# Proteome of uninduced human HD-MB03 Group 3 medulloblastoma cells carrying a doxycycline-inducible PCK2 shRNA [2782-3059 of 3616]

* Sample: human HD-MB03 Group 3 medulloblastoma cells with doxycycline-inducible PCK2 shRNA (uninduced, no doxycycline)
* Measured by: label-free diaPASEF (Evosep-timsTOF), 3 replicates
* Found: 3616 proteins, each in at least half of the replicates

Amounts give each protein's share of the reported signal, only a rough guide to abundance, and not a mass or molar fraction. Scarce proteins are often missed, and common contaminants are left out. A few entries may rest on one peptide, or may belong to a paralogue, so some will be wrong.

* BUD23 – 18S rRNA (guanine-N(7))-methyltransferase | 48 ppm
* UPF3B – Regulator of nonsense transcripts 3B | 48 ppm
* CADM1 – Cell adhesion molecule 1 | 48 ppm
* MRPS17 – Small ribosomal subunit protein uS17m | 48 ppm
* SLC30A1 – Proton-coupled zinc antiporter SLC30A1 | 48 ppm
* ARID2 – AT-rich interactive domain-containing protein 2 | 48 ppm
* PPIL3 – Peptidyl-prolyl cis-trans isomerase-like 3 | 48 ppm
* TXNL4A – Thioredoxin-like protein 4A | 48 ppm
* CTR9 – RNA polymerase-associated protein CTR9 homolog | 48 ppm
* NUMB – Protein numb homolog | 48 ppm
* SLITRK5 – SLIT and NTRK-like protein 5 | 47 ppm
* MT-ATP8 – ATP synthase F(0) complex subunit 8 | 47 ppm
* ZC3HAV1L – Zinc finger CCCH-type antiviral protein 1-like | 47 ppm
* SENP3 – Sentrin-specific protease 3 | 47 ppm
* TMEM214 – Transmembrane protein 214 | 47 ppm
* GLB1 – Beta-galactosidase | 47 ppm
* CEP43 – Centrosomal protein 43 | 47 ppm
* POU2F1 – POU domain, class 2, transcription factor 1 | 47 ppm
* FAR1 – Fatty acyl-CoA reductase 1 | 47 ppm
* CENPE – Centromere-associated protein E | 47 ppm
* LIMCH1 – LIM and calponin homology domains-containing protein 1 | 47 ppm
* TIGAR – Fructose-2,6-bisphosphatase TIGAR | 47 ppm
* ELP2 – Elongator complex protein 2 | 47 ppm
* SCAF1 – Splicing factor, arginine/serine-rich 19 | 47 ppm
* TP53BP2 – Apoptosis-stimulating of p53 protein 2 | 47 ppm
* GMPPB – Mannose-1-phosphate guanylyltransferase catalytic subunit beta | 47 ppm
* BCR – Breakpoint cluster region protein | 47 ppm
* NDC1 – Nucleoporin NDC1 | 47 ppm
* RAB5A – Ras-related protein Rab-5A | 47 ppm
* ODR4 – Protein odr-4 homolog | 47 ppm
* RTN3 – Reticulon-3 | 47 ppm
* DICER1 – Endoribonuclease Dicer | 47 ppm
* CORO7 – Coronin-7 | 46 ppm
* AURKAIP1 – Small ribosomal subunit protein mS38 | 46 ppm
* CBL – E3 ubiquitin-protein ligase CBL | 46 ppm
* GTSE1 – G2 and S phase-expressed protein 1 | 46 ppm
* SNIP1 – Smad nuclear-interacting protein 1 | 46 ppm
* ARID3A – AT-rich interactive domain-containing protein 3A | 46 ppm
* KPNA1 – Importin subunit alpha-5 | 46 ppm
* CDC23 – Cell division cycle protein 23 homolog | 46 ppm
* OSBPL3 – Oxysterol-binding protein-related protein 3 | 46 ppm
* KATNA1 – Katanin p60 ATPase-containing subunit A1 | 46 ppm
* CYRIA – CYFIP-related Rac1 interactor A | 46 ppm
* ABLIM1 – Actin-binding LIM protein 1 | 46 ppm
* CHD3 – Chromodomain-helicase-DNA-binding protein 3 | 46 ppm
* INF2 – Inverted formin-2 | 46 ppm
* GAN – Gigaxonin | 46 ppm
* HECTD1 – E3 ubiquitin-protein ligase HECTD1 | 46 ppm
* PRPSAP2 – Phosphoribosyl pyrophosphate synthase-associated protein 2 | 46 ppm
* CASTOR2 – Cytosolic arginine sensor for mTORC1 subunit 2 | 46 ppm
* WDR89 – WD repeat-containing protein 89 | 45 ppm
* SUSD2 – Sushi domain-containing protein 2 | 45 ppm
* TELO2 – Telomere length regulation protein TEL2 homolog | 45 ppm
* EMC4 – ER membrane protein complex subunit 4 | 45 ppm
* CTDP1 – RNA polymerase II subunit A C-terminal domain phosphatase | 45 ppm
* SDE2 – Splicing regulator SDE2 | 45 ppm
* RAB9A – Ras-related protein Rab-9A | 45 ppm
* PFKFB3 – 6-phosphofructo-2-kinase/fructose-2,6-bisphosphatase 3 | 45 ppm
* MAP7D1 – MAP7 domain-containing protein 1 | 45 ppm
* WDR44 – WD repeat-containing protein 44 | 45 ppm
* SEH1L – Nucleoporin SEH1 | 45 ppm
* ELP4 – Elongator complex protein 4 | 45 ppm
* RHOG – Rho-related GTP-binding protein RhoG | 45 ppm
* HSD17B11 – Estradiol 17-beta-dehydrogenase 11 | 45 ppm
* ACYP1 – Acylphosphatase-1 | 45 ppm
* STAT2 – Signal transducer and activator of transcription 2 | 45 ppm
* GHITM – Growth hormone-inducible transmembrane protein | 45 ppm
* NELFCD – Negative elongation factor C/D | 45 ppm
* FAM120C – Constitutive coactivator of PPAR-gamma-like protein 2 | 45 ppm
* USP47 – Ubiquitin carboxyl-terminal hydrolase 47 | 45 ppm
* ADAM17 – Disintegrin and metalloproteinase domain-containing protein 17 | 45 ppm
* PHRF1 – PHD and RING finger domain-containing protein 1 | 45 ppm
* METTL16 – RNA N(6)-adenosine-methyltransferase METTL16 | 45 ppm
* NUCKS1 – Nuclear ubiquitous casein and cyclin-dependent kinase substrate 1 | 45 ppm
* GMPR2 – GMP reductase 2 | 44 ppm
* MAN2A1 – Alpha-mannosidase 2 | 44 ppm
* TTC4 – Tetratricopeptide repeat protein 4 | 44 ppm
* CHD7 – Chromodomain-helicase-DNA-binding protein 7 | 44 ppm
* PAK4 – Serine/threonine-protein kinase PAK 4 | 44 ppm
* CYP51A1 – Lanosterol 14-alpha demethylase | 44 ppm
* LUZP1 – Leucine zipper protein 1 | 44 ppm
* MCAT – Malonyl-CoA-acyl carrier protein transacylase, mitochondrial | 44 ppm
* QSOX2 – Sulfhydryl oxidase 2 | 44 ppm
* PPP4R2 – Serine/threonine-protein phosphatase 4 regulatory subunit 2 | 44 ppm
* RAB29 – Ras-related protein Rab-7L1 | 44 ppm
* PAFAH1B3 – Platelet-activating factor acetylhydrolase IB subunit alpha1 | 44 ppm
* POLR3E – DNA-directed RNA polymerase III subunit RPC5 | 44 ppm
* LSM4 – U6 snRNA-associated Sm-like protein LSm4 | 44 ppm
* DCAF13 – DDB1- and CUL4-associated factor 13 | 44 ppm
* OSBPL8 – Oxysterol-binding protein-related protein 8 | 44 ppm
* DHPS – Deoxyhypusine synthase | 44 ppm
* SLC30A7 – Zinc transporter 7 | 44 ppm
* STX12 – Syntaxin-12 | 44 ppm
* HELZ – Probable helicase with zinc finger domain | 44 ppm
* PHIP – PH-interacting protein | 44 ppm
* WDR11 – WD repeat-containing protein 11 | 44 ppm
* CDC16 – Cell division cycle protein 16 homolog | 44 ppm
* AP2S1 – AP-2 complex subunit sigma | 44 ppm
* GOPC – Golgi-associated PDZ and coiled-coil motif-containing protein | 44 ppm
* USP8 – Ubiquitin carboxyl-terminal hydrolase 8 | 44 ppm
* POLR3F – DNA-directed RNA polymerase III subunit RPC6 | 44 ppm
* MYL6B – Myosin light chain 6B | 44 ppm
* TEX10 – Testis-expressed protein 10 | 44 ppm
* ADAT2 – tRNA-specific adenosine deaminase 2 | 44 ppm
* CD109 – CD109 antigen | 43 ppm
* DCPS – m7GpppX diphosphatase | 43 ppm
* INTS7 – Integrator complex subunit 7 | 43 ppm
* ZC3H18 – Zinc finger CCCH domain-containing protein 18 | 43 ppm
* ATAD2B – ATPase family AAA domain-containing protein 2B | 43 ppm
* SH3GLB1 – Endophilin-B1 | 43 ppm
* VPS36 – Vacuolar protein-sorting-associated protein 36 | 43 ppm
* TRMT61A – tRNA (adenine(58)-N(1))-methyltransferase catalytic subunit TRMT61A | 43 ppm
* P4HA2 – Prolyl 4-hydroxylase subunit alpha-2 | 43 ppm
* CDK5RAP1 – Mitochondrial tRNA methylthiotransferase CDK5RAP1 | 43 ppm
* TOMM5 – Mitochondrial import receptor subunit TOM5 homolog | 43 ppm
* WASF2 – Actin-binding protein WASF2 | 43 ppm
* NUMBL – Numb-like protein | 43 ppm
* EIF2B2 – Translation initiation factor eIF2B subunit beta | 43 ppm
* POLA2 – DNA polymerase alpha subunit B | 43 ppm
* NFKB2 – Nuclear factor NF-kappa-B p100 subunit | 43 ppm
* MIOS – GATOR2 complex protein MIOS | 43 ppm
* SKIC2 – Superkiller complex protein 2 | 43 ppm
* PTGR3 – Prostaglandin reductase 3 | 43 ppm
* SLC39A14 – Metal cation symporter ZIP14 | 43 ppm
* UNC119 – Protein unc-119 homolog A | 43 ppm
* SAMD11 – Sterile alpha motif domain-containing protein 11 | 43 ppm
* RBM5 – RNA-binding protein 5 | 42 ppm
* FANCD2 – Fanconi anemia group D2 protein | 42 ppm
* MBD2 – Methyl-CpG-binding domain protein 2 | 42 ppm
* RNF114 – E3 ubiquitin-protein ligase RNF114 | 42 ppm
* ARPC3 – Actin-related protein 2/3 complex subunit 3 | 42 ppm
* MYO6 – Unconventional myosin-VI | 42 ppm
* TRIP12 – E3 ubiquitin-protein ligase TRIP12 | 42 ppm
* SKIC3 – Superkiller complex protein 3 | 42 ppm
* SMARCB1 – SWI/SNF-related matrix-associated actin-dependent regulator of chromatin subfamily B member 1 | 42 ppm
* MAP2K2 – Dual specificity mitogen-activated protein kinase kinase 2 | 42 ppm
* NDUFA12 – NADH dehydrogenase [ubiquinone] 1 alpha subcomplex subunit 12 | 42 ppm
* BLVRB – Flavin reductase (NADPH) | 42 ppm
* PIGS – GPI-anchor transamidase component PIGS | 42 ppm
* SF3B4 – Splicing factor 3B subunit 4 | 42 ppm
* ADPRS – ADP-ribosylhydrolase ARH3 | 42 ppm
* BAX – Apoptosis regulator BAX | 42 ppm
* DHX38 – Pre-mRNA-splicing factor ATP-dependent RNA helicase PRP16 | 42 ppm
* ARIH1 – E3 ubiquitin-protein ligase ARIH1 | 42 ppm
* C8orf33 – UPF0488 protein C8orf33 | 42 ppm
* MPRIP – Myosin phosphatase Rho-interacting protein | 42 ppm
* AFG2A – ATPase family gene 2 protein homolog A | 42 ppm
* SMG7 – Nonsense-mediated mRNA decay factor SMG7 | 42 ppm
* KIAA2013 – Uncharacterized protein KIAA2013 | 42 ppm
* VAMP2/VAMP3 – Vesicle-associated membrane protein 2 | 42 ppm
* ASXL3 – Putative Polycomb group protein ASXL3 | 42 ppm
* CHCHD4 – Mitochondrial intermembrane space import and assembly protein 40 | 42 ppm
* SLC38A5 – Sodium-coupled neutral amino acid transporter 5 | 42 ppm
* CAMKK1 – Calcium/calmodulin-dependent protein kinase kinase 1 | 42 ppm
* NSUN4 – 5-cytosine rRNA methyltransferase NSUN4 | 41 ppm
* TMEM126A – Transmembrane protein 126A | 41 ppm
* PPM1F – Protein phosphatase 1F | 41 ppm
* RNGTT – mRNA-capping enzyme | 41 ppm
* TAF6 – Transcription initiation factor TFIID subunit 6 | 41 ppm
* CDK8/CDK19 – Cyclin-dependent kinase 8 | 41 ppm
* YARS2 – Tyrosine--tRNA ligase, mitochondrial | 41 ppm
* DPY19L1 – Protein C-mannosyl-transferase DPY19L1 | 41 ppm
* UNC119B – Protein unc-119 homolog B | 41 ppm
* C2orf49 – Ashwin | 41 ppm
* EML2 – Echinoderm microtubule-associated protein-like 2 | 41 ppm
* ABCF3 – ATP-binding cassette sub-family F member 3 | 41 ppm
* FGD4 – FYVE, RhoGEF and PH domain-containing protein 4 | 41 ppm
* GRAMD1A – Protein Aster-A | 41 ppm
* GINS1 – DNA replication complex GINS protein PSF1 | 41 ppm
* TMTC3 – Protein O-mannosyl-transferase TMTC3 | 41 ppm
* RBM27 – RNA-binding protein 27 | 41 ppm
* PIGT – GPI-anchor transamidase component PIGT | 41 ppm
* CREB1 – Cyclic AMP-responsive element-binding protein 1 | 41 ppm
* NCK1 – SH2/SH3 adapter protein NCK1 | 41 ppm
* MPST – 3-mercaptopyruvate sulfurtransferase | 41 ppm
* SCAF4 – SR-related and CTD-associated factor 4 | 41 ppm
* YES1 – Tyrosine-protein kinase Yes | 41 ppm
* PEPD – Xaa-Pro dipeptidase | 40 ppm
* LTN1 – E3 ubiquitin-protein ligase listerin | 40 ppm
* GPX4 – Phospholipid hydroperoxide glutathione peroxidase GPX4 | 40 ppm
* TIMM22 – Mitochondrial import inner membrane translocase subunit Tim22 | 40 ppm
* PPCS – Phosphopantothenate--cysteine ligase | 40 ppm
* HAGH – Hydroxyacylglutathione hydrolase, mitochondrial | 40 ppm
* TCEA3 – Transcription elongation factor A protein 3 | 40 ppm
* CUSTOS – Protein CUSTOS | 40 ppm
* VPS13C – Intermembrane lipid transfer protein VPS13C | 40 ppm
* CSRP2 – Cysteine and glycine-rich protein 2 | 40 ppm
* KCTD14 – BTB/POZ domain-containing protein KCTD14 | 40 ppm
* RALB – Ras-related protein Ral-B | 40 ppm
* AP1M1 – AP-1 complex subunit mu-1 | 40 ppm
* XPO4 – Exportin-4 | 40 ppm
* VPS26B – Vacuolar protein sorting-associated protein 26B | 40 ppm
* LYN – Tyrosine-protein kinase Lyn | 40 ppm
* CCNK – Cyclin-K | 40 ppm
* CIAO1 – Probable cytosolic iron-sulfur protein assembly protein CIAO1 | 40 ppm
* RADIL – Ras-associating and dilute domain-containing protein | 40 ppm
* NOPCHAP1 – NOP protein chaperone 1 | 40 ppm
* MAP2K6 – Dual specificity mitogen-activated protein kinase kinase 6 | 40 ppm
* CDC42EP4 – Cdc42 effector protein 4 | 40 ppm
* REPS1 – RalBP1-associated Eps domain-containing protein 1 | 40 ppm
* TRMU – Mitochondrial tRNA-specific 2-thiouridylase 1 | 39 ppm
* EXOSC8 – Exosome complex component RRP43 | 39 ppm
* CHAF1B – Chromatin assembly factor 1 subunit B | 39 ppm
* REEP5 – Receptor expression-enhancing protein 5 | 39 ppm
* RETSAT – All-trans-retinol 13,14-reductase | 39 ppm
* YRDC – Threonylcarbamoyl-AMP synthase | 39 ppm
* TAOK1 – Serine/threonine-protein kinase TAO1 | 39 ppm
* PSPH – Phosphoserine phosphatase | 39 ppm
* INTS9 – Integrator complex subunit 9 | 39 ppm
* CASP6 – Caspase-6 | 39 ppm
* PPP1R21 – Protein phosphatase 1 regulatory subunit 21 | 39 ppm
* GOLIM4 – Golgi integral membrane protein 4 | 39 ppm
* HSPG2 – Basement membrane-specific heparan sulfate proteoglycan core protein | 39 ppm
* FNBP4 – Formin-binding protein 4 | 39 ppm
* UBE2Z – Ubiquitin-conjugating enzyme E2 Z | 39 ppm
* SHPK – Sedoheptulokinase | 39 ppm
* SEC62 – Translocation protein SEC62 | 39 ppm
* IRF2BP1 – Interferon regulatory factor 2-binding protein 1 | 39 ppm
* AKAP9 – A-kinase anchor protein 9 | 39 ppm
* SWAP70 – Switch-associated protein 70 | 39 ppm
* RB1 – Retinoblastoma-associated protein | 39 ppm
* PIN1 – Peptidyl-prolyl cis-trans isomerase NIMA-interacting 1 | 39 ppm
* EMC3 – ER membrane protein complex subunit 3 | 39 ppm
* DCTN3 – Dynactin subunit 3 | 39 ppm
* TRMT1L – tRNA (guanine(27)-N(2))-dimethyltransferase | 39 ppm
* PRC1 – Protein regulator of cytokinesis 1 | 39 ppm
* CAMKK2 – Calcium/calmodulin-dependent protein kinase kinase 2 | 39 ppm
* ZNF462 – Zinc finger protein 462 | 39 ppm
* COBLL1 – Cordon-bleu protein-like 1 | 39 ppm
* RDH11 – Retinol dehydrogenase 11 | 39 ppm
* TNPO2 – Transportin-2 | 39 ppm
* RBX1 – E3 ubiquitin-protein ligase RBX1 | 39 ppm
* THEM6 – Protein THEM6 | 39 ppm
* POFUT2 – GDP-fucose protein O-fucosyltransferase 2 | 39 ppm
* XXYLT1 – Xyloside xylosyltransferase 1 | 38 ppm
* PLK1 – Serine/threonine-protein kinase PLK1 | 38 ppm
* DSG2 – Desmoglein-2 | 38 ppm
* LSM2 – U6 snRNA-associated Sm-like protein LSm2 | 38 ppm
* DCAF8 – DDB1- and CUL4-associated factor 8 | 38 ppm
* XAB2 – Pre-mRNA-splicing factor SYF1 | 38 ppm
* SFT2D3 – Vesicle transport protein SFT2C | 38 ppm
* TARBP2 – RISC-loading complex subunit TARBP2 | 38 ppm
* PACS1 – Phosphofurin acidic cluster sorting protein 1 | 38 ppm
* ATP6V1F – V-type proton ATPase subunit F | 38 ppm
* SCO1 – Protein SCO1 homolog, mitochondrial | 38 ppm
* MED16 – Mediator of RNA polymerase II transcription subunit 16 | 38 ppm
* POLD3 – DNA polymerase delta subunit 3 | 38 ppm
* PPME1 – Protein phosphatase methylesterase 1 | 38 ppm
* SZRD1 – SUZ RNA-binding domain-containing | 38 ppm
* TSSC4 – U5 small nuclear ribonucleoprotein TSSC4 | 38 ppm
* PIGU – GPI-anchor transamidase component PIGU | 38 ppm
* YAP1 – Transcriptional coactivator YAP1 | 38 ppm
* RBMX2 – RNA-binding motif protein, X-linked 2 | 38 ppm
* ABCB7 – Iron-sulfur clusters transporter ABCB7, mitochondrial | 38 ppm
* SUN1 – SUN domain-containing protein 1 | 38 ppm
* COG5 – Conserved oligomeric Golgi complex subunit 5 | 38 ppm
* POM121C – Nuclear envelope pore membrane protein POM 121C | 38 ppm
* CDC45 – Cell division control protein 45 homolog | 38 ppm
* DNAJC19 – Mitochondrial import inner membrane translocase subunit TIM14 | 37 ppm
* SARS2 – Serine--tRNA ligase, mitochondrial | 37 ppm
* KYAT3 – Kynurenine--oxoglutarate transaminase 3 | 37 ppm
* IGBP1 – Immunoglobulin-binding protein 1 | 37 ppm
* WDR70 – WD repeat-containing protein 70 | 37 ppm
* RCOR3 – REST corepressor 3 | 37 ppm
* TGFB1 – Transforming growth factor beta-1 proprotein | 37 ppm
* REEP4 – Receptor expression-enhancing protein 4 | 37 ppm
* ZNF8 – Zinc finger protein 8 | 37 ppm
* DENND4C – DENN domain-containing protein 4C | 37 ppm
* ISG20L2 – Interferon-stimulated 20 kDa exonuclease-like 2 | 37 ppm
* PPM1B – Protein phosphatase 1B | 37 ppm
* SURF2 – Surfeit locus protein 2 | 37 ppm
* PRKCI – Protein kinase C iota type | 37 ppm
* TENT4B – Terminal nucleotidyltransferase 4B | 37 ppm
* NFIC – Nuclear factor 1 C-type | 37 ppm
* NNT – NAD(P) transhydrogenase, mitochondrial | 37 ppm
* H1-0 – Histone H1.0 | 37 ppm
* HLA-C – HLA class I histocompatibility antigen, C alpha chain | 37 ppm
* TBC1D9B – TBC1 domain family member 9B | 36 ppm